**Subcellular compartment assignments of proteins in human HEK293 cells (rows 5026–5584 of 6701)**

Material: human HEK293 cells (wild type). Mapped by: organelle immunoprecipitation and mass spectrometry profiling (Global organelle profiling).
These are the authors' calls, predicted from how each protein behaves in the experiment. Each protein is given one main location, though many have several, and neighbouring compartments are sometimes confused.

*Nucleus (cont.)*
NSRP1 [Q9H0G5]; NTHL1 [P78549]; NUDT16L1 [Q9BRJ7]; NUDT21 [O43809]; NUFIP1 [Q9UHK0]; NUMA1 [Q14980]; NUP153 [P49790]; NUP42 [O15504]; NUP50 [Q9UKX7]; NUP54 [Q7Z3B4]; NUP93 [Q8N1F7]; NUSAP1 [Q9BXS6]; NXF1 [Q9UBU9]; NXT1 [Q9UKK6]; ORC1 [Q13415]; ORC2 [Q13416].
ORC3 [Q9UBD5]; ORC4 [O43929]; ORC5 [O43913]; ORMDL3 [Q8N138]: UniProt gives endoplasmic reticulum; OTUD3 [Q5T2D3]; OTX1 [P32242]; PABPN1 [Q86U42]; PAF1 [Q8N7H5]; PALB2 [Q86YC2]; PAPOLG [Q9BWT3]; PARP1 [P09874]; PARP2 [Q9UGN5]; PAX3 [P23760]; PAX6 [P26367]; PAXBP1 [Q9Y5B6]; PAXIP1 [Q6ZW49].
PBRM1 [Q86U86]; PBX1 [P40424]; PBX2 [P40425]; PBX3 [P40426]; PCF11 [O94913]; PCGF1 [Q9BSM1]; PCGF2 [P35227]; PCGF5 [Q86SE9]; PCID2 [Q5JVF3]; PCLAF [Q15004]; PCNP [Q8WW12]; PDIK1L [Q8N165]; PDS5A [Q29RF7]; PDS5B [A9IYQ1]; PELP1 [Q8IZL8]; PHC1 [P78364].
PHC2 [Q8IXK0]; PHC3 [Q8NDX5]; PHF12 [Q96QT6]; PHF14 [O94880]; PHF2 [O75151]; PHF20 [Q9BVI0]; PHF21A [Q96BD5]; PHF5A [Q7RTV0]; PHF6 [A0A0D9SGE8]; PHF8 [Q9UPP1]; PHIP [Q8WWQ0]; PHRF1 [Q9P1Y6]; PIAS4 [Q8N2W9]; PIMREG [Q9BSJ6]; PITX1 [P78337]; PKNOX1 [P55347].
PLEKHJ1 [Q9NW61]; PLRG1 [O43660]; PNKP [Q96T60]; PNMA1 [Q8ND90]; PNN [Q9H307]; POC1A [Q8NBT0]: UniProt gives cytoplasm and cytoskeleton; POGZ [Q7Z3K3]; POLB [P06746]; POLDIP3 [Q8WUT1]; POLR1C [O15160]; POLR1D [P0DPB6]; POLR1G [O15446]; POLR2A [P24928]; POLR2B [P30876]; POLR2C [P19387]; POLR2D [O15514].
POLR2E [P19388]; POLR2G [P62487]; POLR2H [P52434]; POLR2I [P36954]; POLR2L [P62875]; POT1 [Q9NUX5]; POU2F1 [P14859]; POU3F2 [P20265]; PPAN [Q9NQ55]; PPDPF [Q9H3Y8]; PPHLN1 [F8W6A0]; PPIE [Q9UNP9]; PPIG [Q13427]; PPIH [O43447]; PPIL1 [Q9Y3C6]; PPM1D [O15297].
PPP1R10 [Q96QC0]; PPP1R8 [Q12972]; PPP2R3C [Q969Q6]; PPRC1 [Q5VV67]; PPWD1 [Q96BP3]; PQBP1 [O60828]; PRC1 [O43663]; PRCC [Q92733]; PRDM10 [Q9NQV6]; PRDM15 [P57071]; PRDM16 [Q9HAZ2]; PRDM2 [Q13029]; PRKDC [P78527]; PRPF19 [Q9UMS4]; PRPF31 [Q8WWY3]; PRPF38A [Q8NAV1].
PRPF38B [Q5VTL8]; PRPF4 [Q6IAP9]; PRPF40A [O75400]; PRPF6 [O94906]; PRPF8 [Q6P2Q9]; PRR12 [Q9ULL5]; PRR3 [P79522]; PSIP1 [O75475]; PSMC3IP [Q9P2W1]; PSPC1 [Q8WXF1]; PSTPIP2 [Q9H939]: UniProt gives cytoplasm and membrane; PTBP1 [A0A0U1RRM4]; PTBP2 [A0A6Q8PEZ3]; PTBP3 [O95758]; PTPN12 [Q05209]: UniProt gives cytoplasm and cell junction; PTRH1 [Q86Y79].
PUF60 [E9PQ56]; PWP1 [Q13610]; PWP2 [Q15269]; PWWP2A [Q96N64]; RING-type E3 ubiquitin transferase (Q53H10); M-phase phosphoprotein 6 variant (Q53HB4); Double-stranded RNA-specific adenosine deaminase (Q59EC0); Dynamin (Q59G96); Protein tyrosine phosphatase, non-receptor type 13 isoform 2 variant (Q59H55); High mobility group protein B2 (Q5U071); Full-length cDNA clone CS0DI083YG01 of Placenta of Homo sapiens (human) (Q86TZ8); MAZ protein (Q8IUI2); QKI [Q96PU8]; QSER1 [Q2KHR3]; RAD21 [O60216]; RAD50 [Q92878].
RAD51 [Q06609]; RAD51AP1 [Q96B01]; RAD51C [O43502]; RAD54L2 [Q9Y4B4]; RAI1 [Q7Z5J4]; RALY [Q53GL6]; RASA4/RASA4B [O43374]: UniProt gives cytoplasm and cytosol; RAVER1 [A0A087WZ13]; RB1 [P06400]; RBAK [Q9NYW8]; RBBP4 [Q09028]; RBBP5 [Q15291]; RBBP7 [Q16576]; RBBP8 [Q99708]; RBL1 [P28749]; RBM10 [A0A0S2Z4X1].
RBM12B [Q8IXT5]; RBM14 [Q96PK6]; RBM15 [Q96T37]; RBM17 [Q96I25]; RBM18 [Q96H35]; RBM22 [Q9NW64]; RBM23 [A0A0S2Z5J3]; RBM26 [A0A087X0H9]; RBM3 [P98179]; RBM4 [Q9BWF3]; RBM42 [Q9BTD8]; RBM45 [Q8IUH3]; RBM4B [Q9BQ04]; RBM5 [P52756]; RBM7 [Q9Y580]; RBM8A [Q9Y5S9].
RBMX [P38159]; RBMX2 [Q9Y388]; RBMXL1 [Q96E39]; RBPJ [Q06330]; RBPMS2 [Q6ZRY4]; RCC1 [P18754]; RCOR1 [Q9UKL0]; RCOR2 [Q8IZ40]; RCOR3 [Q9P2K3]; RECQL [P46063]; RECQL4 [O94761]; RESF1 [Q9HCM1]; REST [Q13127]; REV3L [O60673]; REXO1 [Q8N1G1]; RFC1 [P35251].
RFC3 [P40938]; RFC4 [P35249]; RFC5 [P40937]; RFWD3 [Q6PCD5]; RFX1 [P22670]; RFX3 [P48380]; RFX5 [P48382]; RFXAP [O00287]; RGPD4 [Q7Z3J3]; RIF1 [Q5UIP0]; RING1 [Q06587]; RIOK1 [Q9BRS2]: UniProt gives cytoplasm and cytosol; RIOK2 [Q9BVS4]: UniProt gives cytoplasm; RIOX2 [Q8IUF8]; RLF [Q13129]; RMI1 [Q9H9A7].
RMI2 [Q96E14]; RNASEK-C17orf49 [H0YIS7]; RNF168 [Q8IYW5]; RNF169 [Q8NCN4]; RNF2 [Q99496]; RNF220 [Q5VTB9]; RNGTT [O60942]; RNPS1 [Q15287]; RP9 [Q8TA86]; RPA1 [P27694]; RPL22L1 [Q6P5R6]; RPL26 [P61254]: UniProt gives cytoplasm; RPP21 [Q9H633]; RPP30 [P78346]; RPRD2 [Q5VT52]; RREB1 [Q92766].
RRP36 [Q96EU6]; RSF1 [Q96T23]; RSL24D1 [Q9UHA3]; RSRC1 [Q96IZ7]; RSRC2 [Q7L4I2]; RXRA [P19793]; RXRB [P28702]; RYBP [Q8N488]; S100PBP [Q96BU1]; SAFB [Q15424]; SAFB2 [Q14151]; SAGE1 [Q9NXZ1]; SALL1 [Q9NSC2]; SAMD1 [Q6SPF0]; SAP130 [H7BXF5]; SAP18 [O00422].
SAP30 [O75446]; SAP30L [Q9HAJ7]; SARNP [P82979]; SATB1 [Q01826]; SATB2 [Q9UPW6]; SCAF11 [Q99590]; SCAF4 [O95104]; SCAF8 [Q9UPN6]; SCAI [Q8N9R8]; SCMH1 [Q96GD3]; SCML2 [Q9UQR0]; SECISBP2L [Q93073]; SELENOH [H0YE28]; SENP2 [Q9HC62]; SENP3 [Q9H4L4]; SENP6 [Q9GZR1].
SENP7 [Q9BQF6]: UniProt gives cytoplasm; SEPHS1 [P49903]; SERF2 [P84101]; SETD1A [O15047]; SETD2 [Q9BYW2]; SETD5 [Q9C0A6]; SETX [Q7Z333]; SF1 [Q15637]; SF3A1 [Q15459]; SF3A2 [Q15428]; SF3A3 [Q12874]; SF3B1 [O75533]; SF3B2 [Q13435]; SF3B3 [Q15393]; SF3B4 [Q15427]; SF3B5 [Q9BWJ5].
SF3B6 [Q9Y3B4]; SFMBT1 [Q9UHJ3]; SFPQ [P23246]; SFSWAP [Q12872]; SGO2 [Q562F6]; SH3BP1 [Q9Y3L3]; SHPRH [A0A0D9SFM0]; SIMC1 [Q8NDZ2]; SIN3A [Q96ST3]; SIN3B [O75182]; SIRT6 [Q8N6T7]; SIX1 [Q15475]; SIX2 [Q9NPC8]; SIX4 [Q9UIU6]; SIX5 [Q8N196]; SKI [P12755].
SKIL [P12757]; SKP1 [P63208]; SLAIN2 [Q9P270]: UniProt gives cytoplasm and cytoskeleton; SLC25A44 [Q96H78]: UniProt gives mitochondrion; SLF2 [Q8IX21]; SLTM [Q9NWH9]; SLX4 [Q8IY92]; SMAD4 [Q13485]; SMARCA1 [P28370]; SMARCA2 [P51531]; SMARCA4 [P51532]; SMARCA5 [O60264]; SMARCAL1 [Q9NZC9]; SMARCB1 [Q12824]; SMARCC1 [Q92922]; SMARCC2 [Q8TAQ2].
SMARCD1 [Q96GM5]; SMARCD2 [Q92925]; SMARCD3 [Q6STE5]; SMARCE1 [Q969G3]; SMC1A [Q14683]; SMC3 [Q9UQE7]; SMC5 [Q8IY18]; SMC6 [Q96SB8]; SMCHD1 [A6NHR9]; SMDT1 [Q9H4I9]: UniProt gives mitochondrion; SMIM15 [Q7Z3B0]: UniProt gives membrane; SMNDC1 [O75940]; SMTN [P53814]: UniProt gives cytoplasm and cytoskeleton; SMU1 [Q2TAY7]; SNAPC4 [Q5SXM2]; SNIP1 [Q8TAD8].
SNRNP200 [O75643]; SNRNP27 [Q8WVK2]; SNRNP35 [Q16560]; SNRNP40 [Q96DI7]; SNRNP70 [P08621]; SNRPA [P09012]; SNRPA1 [P09661]; SNRPB/SNRPN [P14678]; SNRPB2 [P08579]; SNRPC [P09234]; SNRPD1 [P62314]; SNRPD2 [P62316]; SNRPD3 [P62318]; SNRPE [P62304]; SNRPF [P62306]; SNRPG/SNRPGP15 [P62308].
SNW1 [Q13573]; SON [H7C1M2]; SOX12 [O15370]; SOX5 [P35711]; SP1 [P08047]; SP2 [Q02086]; SP3 [Q02447]; SP4 [Q02446]; SPATA7 [Q9P0W8]: UniProt gives cytoplasm and cytoskeleton; SPEN [Q96T58]; SPIN1 [Q9Y657]; SPIN2B/SPIN2A [Q9BPZ2]; SPINDOC [Q9BUA3]; SPOUT1 [Q5T280]; SPTY2D1 [Q68D10]; SRBD1 [Q8N5C6].
SRCAP [Q6ZRS2]; SREK1 [Q8WXA9]; SREK1IP1 [Q8N9Q2]; SRRM1 [Q8IYB3]; SRRM2 [Q9UQ35]; SRRT [Q9BXP5]; SRSF1 [Q07955]; SRSF10 [O75494]; SRSF11 [Q05519]; SRSF2 [Q01130]; SRSF3 [P84103]; SRSF4 [Q08170]; SRSF5 [Q13243]; SRSF6 [Q13247]; SRSF7 [Q16629]; SRSF8 [Q9BRL6].
SRSF9 [Q13242]; SS18L1 [O75177]; SS18L2 [Q9UHA2]; SSBP4 [Q9BWG4]; SSRP1 [Q08945]; STAG1 [Q8WVM7]; STAG2 [Q8N3U4]; STK33 [B4DDH2]; STRBP [Q96SI9]: UniProt gives cytoplasm; SUDS3 [Q9H7L9]; SUGP1 [Q8IWZ8]; SUGP2 [Q8IX01]; SUMO1 [P63165]; SUMO2 [P61956]; SUPT16H [Q9Y5B9]; SUPT20H [Q8NEM7].
SUPT3H [O75486]; SUPT5H [O00267]; SUPT6H [Q7KZ85]; SUV39H1 [O43463]; SUV39H2 [Q9H5I1]; SUZ12 [Q15022]; SYBU [Q9NX95]: UniProt gives cytoplasm and cytoskeleton; SYF2 [O95926]; SYMPK [Q92797]; SYNE3 [Q6ZMZ3]; SYT-SSX1 [A4PIV7]; TADA1 [Q96BN2]; TADA2A [O75478]; TADA2B [Q86TJ2]; TADA3 [O75528]; TAF1 [P21675].
TAF15 [Q92804]; TAF1A [Q15573]; TAF1B [Q53T94]; TAF1C [Q15572]; TAF1D [Q9H5J8]; TAF3 [Q5VWG9]; TAF4B [Q92750]; TAF5 [Q15542]; TAF5L [O75529]; TAF6 [P49848]; TAF6L [Q9Y6J9]; TAF9 [Q16594]; TARDBP [Q13148]; TASOR [Q9UK61]; TASOR2 [Q5VWN6]; TATDN2 [Q93075].
TBP/TBPL2 [P20226]; TBRG1 [Q3YBR2]; TBX2 [Q13207]; TCAIM [Q8N3R3]: UniProt gives mitochondrion; TCEAL8 [Q8IYN2]; TCEANC2 [Q96MN5]; TCERG1 [O14776]; TCF20 [Q9UGU0]; TDG [Q13569]; TEAD1 [P28347]; TEDC1 [Q86SX3]: UniProt gives cell projection and cilium; TEDC2 [Q7L2K0]: UniProt gives cell projection and cilium; TENT2 [Q6PIY7]; TERF1 [P54274]; TERF2 [Q15554]; TERF2IP [Q9NYB0].
TET1 [Q8NFU7]; TEX10 [Q9NXF1]; TFAP2A [P05549]; TFAP4 [Q01664]; TFDP1 [Q14186]; TFDP2 [Q14188]; TFE3 [P19532]; TFIP11 [Q9UBB9]; TFPT [P0C1Z6]; TGIF2 [Q9GZN2]; THAP11 [Q96EK4]; THAP12 [O43422]; THOC1 [Q96FV9]; THOC2 [Q8NI27]; THOC3 [Q96J01]; THOC5 [Q13769].
THOC6 [Q86W42]; THOC7 [Q6I9Y2]; THRAP3 [Q7Z5U1]; THYN1 [Q9P016]; TIA1 [P31483]; TIAL1 [Q01085]; TIGD1 [Q96MW7]; TIGD2 [Q4W5G0]; TINF2 [Q9BSI4]; TLK1 [Q9UKI8]; TLK2 [J3QLK5]; TMA7/TMA7B [Q9Y2S6]; TMEM143 [Q96AN5]: UniProt gives membrane; TMEM14C [Q9P0S9]: UniProt gives mitochondrion; TMEM256 [Q8N2U0]: UniProt gives membrane; TMEM62 [Q0P6H9]: UniProt gives membrane.
TMEM69 [Q5SWH9]: UniProt gives membrane; TMPPE [Q6ZT21]: UniProt gives membrane; TNRC18 [O15417]; TONSL [Q96HA7]; TOP1 [P11387]; TOP2A [P11388]; TOP2B [E9PCY5]; TOPBP1 [Q92547]; TOX4 [O94842]; TP53 [P04637]; TP53BP1 [Q12888]; TPPP [O94811]; TPR [P12270]; TPX2 [Q9ULW0]; TRA2A [Q13595]; TRA2B [P62995].
TRAIP [Q9BWF2]; TRIM24 [O15164]; TRIM3 [O75382]: UniProt gives cytoplasm and early endosome; TRIQK [Q629K1]: UniProt gives endoplasmic reticulum; TRIR [Q9BQ61]; TRMT2A [Q8IZ69]: UniProt gives cytoplasm and cytosol; TROAP [Q12815]: UniProt gives cytoplasm; TRPS1 [Q9UHF7]; TRPT1 [Q86TN4]; TSHZ3 [Q63HK5]; TSR1 [Q2NL82]; TTC14 [Q96N46]; TTK [P33981]; TUBE1 [Q9UJT0]: UniProt gives cytoplasm and cytoskeleton; U2AF1 [Q01081]; U2AF2 [P26368].
U2SURP [O15042]; UBA52 [M0R2S1]; UBL5 [Q9BZL1]; UBN1 [Q9NPG3]; UBN2 [Q6ZU65]; UBTF [P17480]; UHRF1 [Q96T88]; UHRF2 [Q96PU4]; UNG [P13051]; UPF3B [Q9BZI7]; USF1 [P22415]; USF2 [B4DLJ1]; USP1 [O94782]; USP3 [Q9Y6I4]; USP39 [Q53GS9]; USP42 [Q9H9J4].
USP48 [Q86UV5]; USP7 [Q93009]; USPL1 [Q5W0Q7]; VAV3 [Q9UKW4]; VEZF1 [Q14119]; VIRMA [Q69YN4]; VPS72 [Q15906]; VRK1 [Q99986]; WAPL [Q7Z5K2]; WBP11 [Q9Y2W2]; WBP4 [O75554]; WDR13 [Q9H1Z4]; WDR18 [Q9BV38]; WDR33 [Q9C0J8]; WDR5 [P61964]; WDR75 [Q8IWA0].
WDR76 [Q9H967]; WDR82 [Q6UXN9]; WDR89 [Q96FK6]; WHR1 [P49842]; WIZ [A0A669KBG4]; WRN [Q14191]; WTAP [Q15007]; XAB2 [Q9HCS7]; XPA [P23025]; XPC [Q01831]; XRCC1 [P18887]; XRCC6 [P12956]; XRN2 [Q9H0D6]; YAF2 [Q8IY57]; YEATS2 [Q9ULM3]; YEATS4 [O95619].
YLPM1 [P49750]; YTHDC1 [Q96MU7]; YY1 [P25490]; ZBED1 [O96006]; ZBED4 [O75132]; ZBTB1 [Q9Y2K1]; ZBTB10 [Q96DT7]; ZBTB12 [Q9Y330]; ZBTB14 [O43829]; ZBTB17 [Q13105]; ZBTB2 [Q8N680]; ZBTB24 [O43167]; ZBTB3 [Q9H5J0]; ZBTB33 [Q86T24]; ZBTB34 [Q8NCN2].